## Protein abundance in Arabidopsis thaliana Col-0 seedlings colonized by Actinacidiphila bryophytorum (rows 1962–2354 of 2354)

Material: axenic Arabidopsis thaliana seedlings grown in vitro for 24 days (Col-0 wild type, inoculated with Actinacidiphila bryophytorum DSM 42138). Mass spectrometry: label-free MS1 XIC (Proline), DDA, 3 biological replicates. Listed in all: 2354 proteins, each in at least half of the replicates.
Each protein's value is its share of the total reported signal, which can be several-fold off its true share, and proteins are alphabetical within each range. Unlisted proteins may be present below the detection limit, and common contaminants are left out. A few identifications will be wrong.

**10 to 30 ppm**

| gene | accession | name |
| --- | --- | --- |
| AAE7 | Q8VZF1 | Acetate/butyrate--CoA ligase AAE7, peroxisomal |
| ABCF3 | Q8H0V6 | ABC transporter F family member 3 |
| ADT2 | Q9SSE7 | Arogenate dehydratase/prephenate dehydratase 2, chloroplastic |
| AHASS2 | Q9FFF4 | Acetolactate synthase small subunit 2, chloroplastic |
| AKR2B | Q29Q26 | Ankyrin repeat domain-containing protein 2B |
| ALDH3F1 | Q70E96 | Aldehyde dehydrogenase family 3 member F1 |
| ALY2 | Q8L719 | THO complex subunit 4B |
| ARP4 | Q84M92 | Actin-related protein 4 |
| At1g06650 | Q8H1S4 | 1-aminocyclopropane-1-carboxylate oxidase homolog 3 |
| At1g07440 | P0DKI3 | Tropinone reductase homolog At1g07440 |
| At1g09500 | AT1G09500 | NAD(P)-binding Rossmann-fold superfamily protein |
| At1g28600 | Q94F40 | GDSL esterase/lipase At1g28600 |
| At1g66530 | Q9C713 | Arginine--tRNA ligase, cytoplasmic |
| At1g72640 | AT1G72640 | NAD(P)-binding Rossmann-fold superfamily protein |
| At1g72910 | AT1G72910 | Toll-Interleukin-Resistance (TIR) domain-containing protein |
| At2g33410 | AT2G33410 | RNA-binding (RRM/RBD/RNP motifs) family protein |
| At2g44790 | O80517 | Uclacyanin-2 |
| At3g05625 | AT3G05625 | Tetratricopeptide repeat (TPR)-like superfamily protein |
| At3g09350 | AT3G09350 | Fes1A |
| At3g15090 | AT3G15090 | GroES-like zinc-binding alcohol dehydrogenase family protein |
| At3g17770 | AT3G17770 | Dihydroxyacetone kinase |
| At3g23300 | Q8H118 | Probable methyltransferase PMT1 |
| At3g24190 | AT3G24190 | Protein kinase superfamily protein |
| At3g27570 | AT3G27570 | Sucrase/ferredoxin-like family protein |
| At3g28270 | Q9LHD9 | UPF0496 protein At3g28270 |
| At3g59980 | AT3G59980 | Nucleic acid-binding, OB-fold-like protein |
| At4g12830 | AT4G12830 | alpha/beta-Hydrolases superfamily protein |
| At5g03900 | Q8GW20 | Uncharacterized protein At5g03900, chloroplastic |
| At5g11770 | Q42577 | NADH dehydrogenase [ubiquinone] iron-sulfur protein 7, mitochondrial |
| At5g15610 | AT5G15610 | Proteasome component (PCI) domain protein |
| At5g15910 | AT5G15910 | NAD(P)-binding Rossmann-fold superfamily protein |
| At5g16450 | Q9FFE0 | Putative 4-hydroxy-4-methyl-2-oxoglutarate aldolase 2 |
| At5g19750 | AT5G19750 | Peroxisomal membrane 22 kDa (Mpv17/PMP22) family protein |
| At5g35970 | AT5G35970 | P-loop containing nucleoside triphosphate hydrolases superfamily protein |
| At5g39080 | AT5G39080 | HXXXD-type acyl-transferase family protein |
| At5g66720 | Q9LVQ8 | Probable protein phosphatase 2C 80 |
| BG3 | F4J270 | Probable glucan endo-1,3-beta-glucosidase BG3 |
| CDI | Q9XIP8 | Protein CDI |
| CINV1 | Q9LQF2 | Alkaline/neutral invertase CINV1 |
| CYP97C1 | Q6TBX7 | Carotene epsilon-monooxygenase, chloroplastic |
| DAPB3 | Q9FJ82 | Dihydrodipicolinate reductase-like protein CRR1, chloroplastic |
| DDI1 | Q1EBV4 | Protein DNA-DAMAGE INDUCIBLE 1 |
| DIR6 | Q9SUQ8 | Dirigent protein 6 |
| DLD | Q94AX4 | D-lactate dehydrogenase [cytochrome], mitochondrial |
| DRT102 | Q05212 | DNA damage-repair/toleration protein DRT102 |
| EBM | Q75W54 | Mannosylglycoprotein endo-beta-mannosidase |
| EMB2731 | Q9FG71 | ER membrane protein complex subunit 8/9 homolog |
| FC2 | O04921 | Ferrochelatase-2, chloroplastic |
| FD2 | P16972 | Ferredoxin-2, chloroplastic |
| FER3 | Q9LYN2 | Ferritin-3, chloroplastic |
| FLA1 | Q9FM65 | Fasciclin-like arabinogalactan protein 1 |
| FLK | Q9SR13 | Flowering locus K homology domain |
| FLS1 | Q96330 | Flavonol synthase/flavanone 3-hydroxylase |
| FMT | F4J5S1 | Clustered mitochondria protein |
| FPGS1 | F4K2A1 | Folylpolyglutamate synthase |
| FTRC | Q9SJ89 | Ferredoxin-thioredoxin reductase catalytic chain, chloroplastic |
| G6PD6 | Q9FJI5 | Glucose-6-phosphate 1-dehydrogenase 6, cytoplasmic |
| GAMMA-ADR | Q84K16 | AP-1 complex subunit gamma-1 |
| GGCT2;3 | Q84QC1 | Gamma-glutamylcyclotransferase 2-3 |
| GLX2-2 | O24496 | Hydroxyacylglutathione hydrolase cytoplasmic |
| GNAT8 | Q9ZV06 | GCN5-related N-acetyltransferase 8 |
| GSTU1 | Q9ZW30 | Glutathione S-transferase U1 |
| GSTU27 | Q9LZG7 | Glutathione S-transferase U27 |
| GYRA | Q9CAF6 | DNA gyrase subunit A, chloroplastic/mitochondrial |
| HIR2 | Q9CAR7 | Hypersensitive-induced response protein 2 |
| HISN7 | Q6NPM8 | Bifunctional phosphatase IMPL2, chloroplastic |
| HPD | P93836 | 4-hydroxyphenylpyruvate dioxygenase |
| JAL11 | Q5XF82 | Jacalin-related lectin 11 |
| KAT1 | Q8LF48 | 3-ketoacyl-CoA thiolase 1, peroxisomal |
| KOR | Q38890 | Endoglucanase 25 |
| MIRO1 | Q8RXF8 | Mitochondrial Rho GTPase 1 |
| MORF9 | Q9LPZ1 | Multiple organellar RNA editing factor 9, chloroplastic |
| MPC4 | O49636 | Mitochondrial pyruvate carrier 4 |
| MVD1 | O23722 | Diphosphomevalonate decarboxylase MVD1, peroxisomal |
| PER27 | Q43735 | Peroxidase 27 |
| PHOS32 | Q8VYN9 | Universal stress protein PHOS32 |
| PLSP1 | Q8H0W1 | Chloroplast processing peptidase |
| PPA3 | O82793 | Soluble inorganic pyrophosphatase 3 |
| PRS2 | Q42583 | Ribose-phosphate pyrophosphokinase 2, chloroplastic |
| PUR5 | Q05728 | Phosphoribosylformylglycinamidine cyclo-ligase, chloroplastic |
| PVA11 | Q8VZ95 | Vesicle-associated protein 1-1 |
| PYD3 | Q8H183 | Beta-ureidopropionase |
| RD19A | P43296 | Cysteine protease RD19A |
| RPS21C | Q3E902 | Small ribosomal subunit protein eS21y |
| SAC7 | Q9C5G5 | Phosphoinositide phosphatase SAC7 |
| SCPL24 | Q9M099 | Serine carboxypeptidase 24 |
| SCPL34 | Q0WPR4 | Serine carboxypeptidase-like 34 |
| SDH2-1 | Q8LBZ7 | Succinate dehydrogenase [ubiquinone] iron-sulfur subunit 1, mitochondrial |
| SGT1B | Q9SUT5 | Protein SGT1 homolog B |
| SLY1 | Q9SL48 | SEC1 family transport protein SLY1 |
| SMT2 | Q39227 | 24-methylenesterol C-methyltransferase 2 |
| SOT16 | Q9C9D0 | Cytosolic sulfotransferase 16 |
| SRP-54C | P49967 | Signal recognition particle subunit SRP54 3 |
| SUS1 | P49040 | Sucrose synthase 1 |
| THA2 | Q9FPH3 | Probable low-specificity L-threonine aldolase 2 |
| UBP14 | Q8L6Y1 | Ubiquitin carboxyl-terminal hydrolase 14 |
| UCH2 | O04482 | Ubiquitin carboxyl-terminal hydrolase 2 |
| UGT74B1 | O48676 | UDP-glycosyltransferase 74B1 |
| UGT87A2 | O64733 | UDP-glycosyltransferase 87A2 |
| VCS | Q9LTT8 | Enhancer of mRNA-decapping protein 4 |

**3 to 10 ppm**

| gene | accession | protein name |
| --- | --- | --- |
| AAE5 | Q9FFE6 | Probable acyl-activating enzyme 5, peroxisomal |
| AAO2 | Q7G192 | Indole-3-acetaldehyde oxidase |
| ABC1K8 | Q93Y08 | Protein ACTIVITY OF BC1 COMPLEX KINASE 8, chloroplastic |
| ABCF4 | Q9M1H3 | ABC transporter F family member 4 |
| ABH1 | Q9SIU2 | Nuclear cap-binding protein subunit 1 |
| ACC1 | Q38970 | Acetyl-CoA carboxylase 1 |
| ACP1 | P11829 | Acyl carrier protein 1, chloroplastic |
| ADF1 | Q39250 | Actin-depolymerizing factor 1 |
| AGO1 | O04379 | Protein argonaute 1 |
| AK2 | O23653 | Aspartokinase 2, chloroplastic |
| AL4 | O81488 | PHD finger protein ALFIN-LIKE 4 |
| AMPD | O80452 | AMP deaminase |
| ANN4 | Q9ZVJ6 | Annexin D4 |
| AP1M2 | O22715 | AP-1 complex subunit mu-2 |
| AP4M | Q9SB50 | AP-4 complex subunit mu |
| ARASP2 | O23053 | Probable membrane metalloprotease ARASP2, chloroplastic |
| ASA1 | P32068 | Anthranilate synthase alpha subunit 1, chloroplastic |
| ASN1 | P49078 | Asparagine synthetase [glutamine-hydrolyzing] 1 |
| At1g18440 | Q8GW64 | Peptidyl-tRNA hydrolase, chloroplastic |
| At1g23180 | AT1G23180 | ARM repeat superfamily protein |
| At1g24610 | AT1G24610 | Rubisco methyltransferase family protein |
| At1g26460 | Q9FZD1 | Pentatricopeptide repeat-containing protein At1g26460, mitochondrial |
| At1g29470 | Q6NPR7 | Probable methyltransferase PMT24 |
| At1g29700 | AT1G29700 | Metallo-hydrolase/oxidoreductase superfamily protein |
| At1g30720 | Q9SA87 | Berberine bridge enzyme-like 10 |
| At1g31730 | Q8L7A9 | AP-4 complex subunit epsilon |
| At1g32160 | AT1G32160 | Protein of unknown function (DUF760) |
| At1g36280 | AT1G36280 | L-Aspartase-like family protein |
| At1g55890 | Q9LG23 | Small ribosomal subunit protein mS78 (rPPR3a) |
| At1g56700 | AT1G56700 | Peptidase C15, pyroglutamyl peptidase I-like |
| At1g58280 | F4IBB2 | Phosphoglycerate mutase-like protein 2 |
| At1g60000 | AT1G60000 | RNA-binding (RRM/RBD/RNP motifs) family protein |
| At1g63610 | AT1G63610 | unknown protein |
| At1g66520 | AT1G66520 | formyltransferase, putative |
| At1g71480 | AT1G71480 | Nuclear transport factor 2 (NTF2) family protein |
| At1g74640 | AT1G74640 | alpha/beta-Hydrolases superfamily protein |
| At1g77122 | AT1G77122 | At1g77122 |
| At1g80030 | AT1G80030 | Molecular chaperone Hsp40/DnaJ family protein |
| At2g03820 | AT2G03820 | nonsense-mediated mRNA decay NMD3 family protein |
| At2g04520 | AT2G04520 | Nucleic acid-binding, OB-fold-like protein |
| At2g07360 | AT2G07360 | SH3 domain-containing protein |
| At2g17695 | Q8GXB1 | UPF0548 protein At2g17695 |
| At2g18990 | O64628 | Thioredoxin domain-containing protein 9 homolog |
| At2g26340 | AT2G26340 | unknown protein. |
| At2g29290 | Q9ZW13 | Tropinone reductase homolog At2g29290 |
| At2g35450 | AT2G35450 | catalytics |
| At2g37400 | AT2G37400 | Tetratricopeptide repeat (TPR)-like superfamily protein |
| At2g40600 | AT2G40600 | appr-1-p processing enzyme family protein |
| At2g41950 | AT2G41950 | unknown protein |
| At2g44760 | AT2G44760 | Domain of unknown function (DUF3598) |
| At2g45070 | P38389 | Protein transport protein Sec61 subunit beta |
| At2g47250 | O22899 | Probable pre-mRNA-splicing factor ATP-dependent RNA helicase DEAH3 |
| At2g47970 | O82264 | NPL4-like protein 2 |
| At3g01520 | Q8LGG8 | Universal stress protein A-like protein |
| At3g03920 | Q8VZT0 | Putative H/ACA ribonucleoprotein complex subunit 1-like protein 1 |
| At3g04480 | AT3G04480 | endoribonucleases |
| At3g04650 | AT3G04650 | FAD/NAD(P)-binding oxidoreductase family protein |
| At3g09580 | AT3G09580 | FAD/NAD(P)-binding oxidoreductase family protein |
| At3g13160 | Q9LK57 | Small ribosomal subunit protein mS79 (rPPR3b) |
| At3g15610 | AT3G15610 | Transducin/WD40 repeat-like superfamily protein |
| At3g16850 | AT3G16850 | Pectin lyase-like superfamily protein |
| At3g20680 | AT3G20680 | Domain of unknown function (DUF1995) |
| At3g45770 | Q8LCU7 | Enoyl-[acyl-carrier-protein] reductase, mitochondrial |
| At3g59020 | F4J738 | Importin beta-like SAD2 homolog |
| At4g02340 | AT4G02340 | alpha/beta-Hydrolases superfamily protein |
| At4g02370 | AT4G02370 | Protein of unknown function, DUF538 |
| At4g02860 | AT4G02860 | Phenazine biosynthesis PhzC/PhzF protein |
| At4g03200 | AT4G03200 | catalytics |
| At4g12310 | AT4G12310 | cytochrome P450, family 706, subfamily A, polypeptide 5 |
| At4g12390 | AT4G12390 | pectin methylesterase inhibitor 1 |
| At4g12590 | AT4G12590 | Protein of unknown function DUF106, transmembrane |
| At4g18440 | AT4G18440 | L-Aspartase-like family protein |
| At4g22513 | AT4G22513 | Bifunctional inhibitor/lipid-transfer protein/seed storage 2S albumin superfamily protein |
| At4g24330 | AT4G24330 | Protein of unknown function (DUF1682) |
| At4g31140 | Q9M088 | Glucan endo-1,3-beta-glucosidase 5 |
| At4g33500 | Q93V88 | Probable protein phosphatase 2C 62 |
| At4g34150 | AT4G34150 | Calcium-dependent lipid-binding (CaLB domain) family protein |
| At5g04710 | AT5G04710 | Zn-dependent exopeptidases superfamily protein |
| At5g10460 | AT5G10460 | Haloacid dehalogenase-like hydrolase (HAD) superfamily protein |
| At5g11680 | AT5G11680 | FUNCTIONS IN: molecular_function unknown |
| At5g12950 | AT5G12950 | Putative glycosyl hydrolase of unknown function (DUF1680) |
| At5g13560 | AT5G13560 | unknown protein |
| At5g16590 | Q9FMD7 | Probable inactive receptor kinase At5g16590 |
| At5g18400 | Q8L7Z3 | Anamorsin homolog |
| At5g19485 | AT5G19485 | transferases |
| At5g23920 | AT5G23920 | unknown protein |
| At5g38940 | Q9FMA8 | Germin-like protein subfamily 1 member 11 |
| At5g43745 | Q940Y9 | Putative ion channel POLLUX-like 2 |
| At5g58490 | AT5G58490 | NAD(P)-binding Rossmann-fold superfamily protein |
| At5g61970 | AT5G61970 | signal recognition particle-related / SRP-related |
| B''BETA | Q5QIT3 | Serine/threonine protein phosphatase 2A regulatory subunit B''beta |
| BASS2 | Q1EBV7 | Sodium/pyruvate cotransporter BASS2, chloroplastic |
| BCAT4 | Q9LE06 | Methionine aminotransferase BCAT4 |
| BCE2 | Q9M7Z1 | Lipoamide acyltransferase component of branched-chain alpha-keto acid dehydrogenase complex, mitochondrial |
| BGAL6 | Q9FFN4 | Beta-galactosidase 6 |
| BGAL8 | Q9SCV4 | Beta-galactosidase 8 |
| BGLU8 | Q67XN2 | Beta-glucosidase 8 |
| BIG3 | Q9LPC5 | Brefeldin A-inhibited guanine nucleotide-exchange protein 3 |
| BIG5 | F4IXW2 | Brefeldin A-inhibited guanine nucleotide-exchange protein 5 |
| BOLA4 | Q9LF68 | Protein BOLA4, chloroplastic/mitochondrial |
| BPG2 | Q8W4I6 | GTP-binding protein BRASSINAZOLE INSENSITIVE PALE GREEN 2, chloroplastic |
| BRR2A | Q9SYP1 | DExH-box ATP-dependent RNA helicase DExH12 |
| BSL1 | Q8L7U5 | Serine/threonine-protein phosphatase BSL1 |
| CAX1 | Q39253 | Vacuolar cation/proton exchanger 1 |
| CBSCBS2 | Q9CAR3 | SNF1-related protein kinase regulatory subunit gamma-1-like |
| CCR1 | Q9S9N9 | Cinnamoyl-CoA reductase 1 |
| CFIS2 | Q8GXS3 | Pre-mRNA cleavage factor Im 25 kDa subunit 2 |
| CLPF | Q67Y99 | Clp protease adapter protein ClpF, chloroplastic |
| CPK11 | Q39016 | Calcium-dependent protein kinase 11 |
| CPK33 | Q9C6P3 | Calcium-dependent protein kinase 33 |
| CTPA1 | F4KHG6 | Carboxyl-terminal-processing peptidase 1, chloroplastic |
| CuAOzeta | Q8L866 | Amine oxidase [copper-containing] zeta, peroxisomal |
| CUL1 | Q94AH6 | Cullin-1 |
| CXE5 | Q9FX94 | Probable carboxylesterase 5 |
| CYCLASE2 | Q94JT5 | Cyclase-like protein 2 |
| CYP83B1 | O65782 | Cytochrome P450 83B1 |
| CYTB5-D | Q9ZWT2 | Cytochrome B5 isoform D |
| DCL | Q9C642 | Protein DCL homolog, chloroplastic |
| DCR | Q9FF86 | BAHD acyltransferase DCR |
| DOX1 | Q9SGH6 | Alpha-dioxygenase 1 |
| DRP1E | Q9FNX5 | Phragmoplastin DRP1E |
| DSK2A | Q9SII9 | Ubiquitin domain-containing protein DSK2a |
| DSK2B | Q9SII8 | Ubiquitin domain-containing protein DSK2b |
| ECI2 | O23299 | Enoyl-CoA delta isomerase 2, peroxisomal |
| ECR1 | O65041 | NEDD8-activating enzyme E1 catalytic subunit |
| EGY1 | Q949Y5 | Probable zinc metalloprotease EGY1, chloroplastic |
| EIF(ISO)4G2 | O82233 | Eukaryotic translation initiation factor isoform 4G-2 |
| ELIP2 | Q94K66 | Early light-induced protein 2, chloroplastic |
| EMB2247 | F4KE63 | Valine--tRNA ligase, chloroplastic/mitochondrial 2 |
| EMB2750 | Q9SQU6 | Pentatricopeptide repeat-containing protein At3g06430, chloroplastic |
| ERD14 | P42763 | Dehydrin ERD14 |
| ERD7 | O48832 | Protein EARLY-RESPONSIVE TO DEHYDRATION 7, chloroplastic |
| EXO70A1 | Q9LZD3 | Exocyst complex component EXO70A1 |
| F3H | Q9S818 | Naringenin,2-oxoglutarate 3-dioxygenase |
| FDH | Q570B4 | 3-ketoacyl-CoA synthase 10 |
| FER1 | Q39101 | Ferritin-1, chloroplastic |
| FKBP19 | Q9LYR5 | Peptidyl-prolyl cis-trans isomerase FKBP19, chloroplastic |
| FLN2 | F4I0K2 | Fructokinase-like 2, chloroplastic |
| FLR1 | Q9LH52 | Leucine-rich repeat protein FLOR 1 |
| FTSH11 | Q9FGM0 | ATP-dependent zinc metalloprotease FTSH 11, chloroplastic/mitochondrial |
| FUC95A | Q8L7W8 | Alpha-L-fucosidase 2 |
| FYPP1 | Q9SX52 | Phytochrome-associated serine/threonine-protein phosphatase 1 |
| GGR | Q39108 | Heterodimeric geranylgeranyl pyrophosphate synthase small subunit, chloroplastic |
| GLCAK1 | Q93ZC9 | Glucuronokinase 1 |
| GLDH | Q9SU56 | L-galactono-1,4-lactone dehydrogenase, mitochondrial |
| GLP1 | P94040 | Germin-like protein subfamily 3 member 1 |
| GLP4 | P94014 | Germin-like protein subfamily 2 member 1 |
| GSTU13 | Q9FUS6 | Glutathione S-transferase U13 |
| GSTU8 | Q9SR36 | Glutathione S-transferase U8 |
| GULLO2 | Q6NQ66 | L-gulonolactone oxidase 2 |
| GYRBC | Q9SS38 | DNA gyrase subunit B, chloroplastic |
| HAG2 | Q9FJT8 | Histone acetyltransferase type B catalytic subunit |
| HCF164 | O23166 | Thioredoxin-like protein HCF164, chloroplastic |
| HISN2 | O82768 | Histidine biosynthesis bifunctional protein hisIE, chloroplastic |
| HMGB4 | Q42344 | High mobility group B protein 4 |
| HOL3 | Q6AWU6 | Probable thiol methyltransferase 2 |
| HPCA1 | Q8GZ99 | Leucine-rich repeat receptor protein kinase HPCA1 |
| IMPA4 | O80480 | Importin subunit alpha-4 |
| KDSB | Q9C920 | 3-deoxy-manno-octulosonate cytidylyltransferase, mitochondrial |
| KING1 | Q8LBB2 | SNF1-related protein kinase regulatory subunit gamma-1 |
| LACS1 | O22898 | Long chain acyl-CoA synthetase 1 |
| LHCA6 | Q8LCQ4 | Photosystem I chlorophyll a/b-binding protein 6, chloroplastic |
| LKHA4 | Q9FY49 | Leucine aminopeptidase |
| LON1 | P93655 | Lon protease homolog 1, mitochondrial |
| LON2 | O64948 | Lon protease homolog 2, peroxisomal |
| LPR2 | Q949X9 | Multicopper oxidase LPR2 |
| MBD10 | Q9XI36 | Methyl-CpG-binding domain-containing protein 10 |
| MFL1 | Q9FHX2 | Protein MITOFERRINLIKE 1, chloroplastic |
| MIK2 | Q8VZG8 | MDIS1-interacting receptor like kinase 2 |
| MKK2 | Q9S7U9 | Mitogen-activated protein kinase kinase 2 |
| MP3 | Q9SK39 | Probable steroid-binding protein 3 |
| MPK6 | Q39026 | Mitogen-activated protein kinase 6 |
| MRS2-11 | Q058N4 | Magnesium transporter MRS2-11, chloroplastic |
| MSBP1 | Q9XFM6 | Membrane steroid-binding protein 1 |
| MSI4 | O22607 | WD-40 repeat-containing protein MSI4 |
| NADK2 | Q9C5W3 | NAD kinase 2, chloroplastic |
| ND5 | P29388 | NADH-ubiquinone oxidoreductase chain 5 |
| NFYC9 | Q8L4B2 | Nuclear transcription factor Y subunit C-9 |
| NOP5-1 | O04658 | Probable nucleolar protein 5-1 |
| NUDT19 | Q94A82 | Nudix hydrolase 19, chloroplastic |
| NUDT7 | Q9SU14 | Nudix hydrolase 7 |
| OBGL | Q8L7L0 | GTP-binding protein OBGC, chloroplastic |
| OEP80 | Q9C5J8 | Outer envelope protein 80, chloroplastic |
| OPR3 | Q9FUP0 | 12-oxophytodienoate reductase 3 |
| OPT3 | O23482 | Oligopeptide transporter 3 |
| OST1A | Q9SFX3 | Dolichyl-diphosphooligosaccharide--protein glycosyltransferase subunit 1A |
| PAI1 | Q42440 | N-(5'-phosphoribosyl)anthranilate isomerase 1, chloroplastic |
| PAL3 | P45725 | Phenylalanine ammonia-lyase 3 |
| PANK2 | Q8L5Y9 | Pantothenate kinase 2 |
| PAO | Q9FYC2 | Pheophorbide a oxygenase, chloroplastic |
| PDIL1-3 | Q8VX13 | Protein disulfide isomerase-like 1-3 |
| PDIL2-3 | O48773 | Protein disulfide-isomerase 2-3 |
| PER70 | Q9FMI7 | Peroxidase 70 |
| PES1 | Q9ZVN2 | Phytyl ester synthase 1, chloroplastic |
| PEX22 | Q9LSX7 | Peroxisome biogenesis protein 22 |
| PFD3 | P57741 | Prefoldin subunit 3 |
| PHOT1 | O48963 | Phototropin-1 |
| PHOT2 | P93025 | Phototropin-2 |
| PHT2-1 | Q38954 | Inorganic phosphate transporter 2-1, chloroplastic |
| PIP2-6 | Q9ZV07 | Probable aquaporin PIP2-6 |
| PLC2 | Q39033 | Phosphoinositide phospholipase C 2 |
| PLP2 | O48723 | Patatin-like protein 2 |
| PMI1 | Q9C8E6 | Protein PLASTID MOVEMENT IMPAIRED 1 |
| PMRT15 | Q8GWT4 | Protein arginine N-methyltransferase 1.5 |
| PP2AB1 | Q38821 | Serine/threonine protein phosphatase 2A 55 kDa regulatory subunit B alpha isoform |
| PP2AB2 | Q39247 | Serine/threonine protein phosphatase 2A 55 kDa regulatory subunit B beta isoform |
| PRFB1 | Q9LVY0 | Peptide chain release factor PrfB1, chloroplastic |
| PRP19B | O22785 | Pre-mRNA-processing factor 19 homolog 2 |
| PRP39-1 | Q93ZR3 | Pre-mRNA-processing factor 39-1 |
| PTAC14 | Q84JF5 | Protein PLASTID TRANSCRIPTIONALLY ACTIVE 14 |
| PTAC5 | A1A6M1 | Protein disulfide isomerase pTAC5, chloroplastic |
| RANGAP2 | Q9M651 | RAN GTPase-activating protein 2 |
| RBCX2 | Q8L9X2 | Chaperonin-like RbcX protein 2, chloroplastic |
| RCE1 | Q9SDY5 | NEDD8-conjugating enzyme Ubc12 |
| RH14 | Q8H136 | DEAD-box ATP-dependent RNA helicase 14 |
| RH50 | Q8GUG7 | DEAD-box ATP-dependent RNA helicase 50 |
| RNP1 | Q8W034 | Heterogeneous nuclear ribonucleoprotein 1 |
| rps12-A | P62126 | Small ribosomal subunit protein uS12cz/uS12cy |
| RPT2 | Q682S0 | Root phototropism protein 2 |
| RS40 | P92965 | Serine/arginine-rich splicing factor RS40 |
| SCPL25 | Q8L9Y0 | Serine carboxypeptidase-like 25 |
| SCPL29 | Q949Q7 | Serine carboxypeptidase-like 29 |
| SCPL35 | Q9LEY1 | Serine carboxypeptidase-like 35 |
| SCPL49 | P32826 | Serine carboxypeptidase-like 49 |
| SDR | Q9ZW19 | Tropinone reductase homolog At2g29360 |
| SEC221 | Q94AU2 | 25.3 kDa vesicle transport protein SEC22-1 |
| SEC23F | Q8VXX0 | Protein transport protein SEC23 F |
| SEC24A | Q9SFU0 | Protein transport protein SEC24 A |
| SEC24C | Q9M081 | Protein transport protein SEC24 C |
| SEC6 | Q94AI6 | Exocyst complex component SEC6 |
| SEC8 | Q93YU5 | Exocyst complex component SEC8 |
| SFR2 | Q93Y07 | Galactolipid galactosyltransferase SFR2, chloroplastic |
| SG1 | Q9LS48 | protein SLOW GREEN 1, chloroplastic |
| SOQ1 | Q8VZ10 | Protein SUPPRESSOR OF QUENCHING 1, chloroplastic |
| SOT11 | Q8RV79 | Cytosolic sulfotransferase 11 |
| SR1IP1 | Q66GP0 | BTB/POZ domain-containing protein SR1IP1 |
| SRP19 | Q943Z6 | Signal recognition particle 19 kDa protein |
| SUMO2 | Q9FLP6 | Small ubiquitin-related modifier 2 |
| SYP71 | Q9SF29 | Syntaxin-71 |
| TEB | O22940 | Protein TEEBE |
| TGD3 | Q9AT00 | Protein TRIGALACTOSYLDIACYLGLYCEROL 3, chloroplastic |
| TIC32 | A2RVM0 | Short-chain dehydrogenase TIC 32, chloroplastic |
| TL20.3 | Q8H1Q1 | Thylakoid lumenal protein TL20.3, chloroplastic |
| TOL3 | Q9LPL6 | TOM1-like protein 3 |
| TOM40-1 | Q9LHE5 | Mitochondrial import receptor subunit TOM40-1 |
| TYRAAT2 | Q9LMR3 | Arogenate dehydrogenase 2, chloroplastic |
| UGT71C4 | Q9LML6 | Flavonol 3-O-glucosyltransferase UGT71C4 |
| UGT76E11 | Q9SNB1 | UDP-glycosyltransferase 76E11 |
| UREG | O64700 | Urease accessory protein G |
| USP | Q9C5I1 | UDP-sugar pyrophosphorylase |
| VIK | Q9XI87 | Serine/threonine-protein kinase VIK |
| XK1 | Q8L794 | D-ribulose kinase |
| XPO1 | Q9SMV6 | Protein EXPORTIN 1A |
| ycf2-A | P56786 | Protein Ycf2 |
| YLMG1-1 | Q9SRS3 | YlmG homolog protein 1-1, chloroplastic |

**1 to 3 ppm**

| gene | accession | description |
| --- | --- | --- |
| ABCB4 | O80725 | ABC transporter B family member 4 |
| ABCF1 | Q9FJH6 | ABC transporter F family member 1 |
| ALPHA-ADR | Q8LPL6 | AP-2 complex subunit alpha-1 |
| At1g05350 | O23034 | Ubiquitin-like modifier-activating enzyme 5 |
| At1g76810 | AT1G76810 | eukaryotic translation initiation factor 2 (eIF-2) family protein |
| At2g32640 | AT2G32640 | Lycopene beta/epsilon cyclase protein |
| At2g33840 | Q8S9J2 | Tyrosine--tRNA ligase 1, cytoplasmic |
| At4g12510 | AT4G12510 | Bifunctional inhibitor/lipid-transfer protein/seed storage 2S albumin superfamily protein |
| At5g11580 | AT5G11580 | Regulator of chromosome condensation (RCC1) family protein |
| At5g46420 | AT5G46420 | 16S rRNA processing protein RimM family |
| At5g53860 | AT5G53860 | embryo defective 2737 |
| BGAL3 | Q9SCV9 | Beta-galactosidase 3 |
| BOB1 | Q9LV09 | Protein BOBBER 1 |
| BSL3 | Q9SHS7 | Serine/threonine-protein phosphatase BSL3 |
| CLASP | Q8RWY6 | CLIP-associated protein |
| CML49 | Q8W4L0 | Probable calcium-binding protein CML49 |
| CRK9 | O65469 | Putative cysteine-rich receptor-like protein kinase 9 |
| CRP1 | Q8L844 | Pentatricopeptide repeat-containing protein At5g42310, chloroplastic |
| CSN1 | P45432 | COP9 signalosome complex subunit 1 |
| DRP1C | Q8LF21 | Phragmoplastin DRP1C |
| EXO | Q9ZPE7 | Protein EXORDIUM |
| FOLB2 | Q9FM54 | Dihydroneopterin aldolase 2 |
| FTSHI1 | O22993 | Probable inactive ATP-dependent zinc metalloprotease FTSHI 1, chloroplastic |
| GRXS17 | Q9ZPH2 | Monothiol glutaredoxin-S17 |
| HCAR | Q8GS60 | 7-hydroxymethyl chlorophyll a reductase, chloroplastic |
| HMA1 | Q9M3H5 | Probable cadmium/zinc-transporting ATPase HMA1, chloroplastic |
| IBR3 | Q8RWZ3 | Probable acyl-CoA dehydrogenase IBR3 |
| NOA1 | Q66GP9 | NO-associated protein 1, chloroplastic/mitochondrial |
| NSN1 | Q9M8Z5 | Guanine nucleotide-binding protein-like NSN1 |
| PER50 | Q43731 | Peroxidase 50 |
| PRS5 | O64888 | Ribose-phosphate pyrophosphokinase 5, chloroplastic |
| RAD52-1 | Q9FVV7 | DNA repair RAD52-like protein 1, mitochondrial |
| TMN12 | F4JRE0 | Transmembrane 9 superfamily member 12 |
| UBA2C | Q9LKA4 | UBP1-associated protein 2C |
| UGT79B2 | Q9T080 | UDP-glycosyltransferase 79B2 |
| UPL3 | Q6WWW4 | E3 ubiquitin-protein ligase UPL3 |
| VPS35A | Q7X659 | Vacuolar protein sorting-associated protein 35A |

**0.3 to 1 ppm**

| gene name | accession | description |
| --- | --- | --- |
| atpH | P56760 | ATP synthase subunit c, chloroplastic |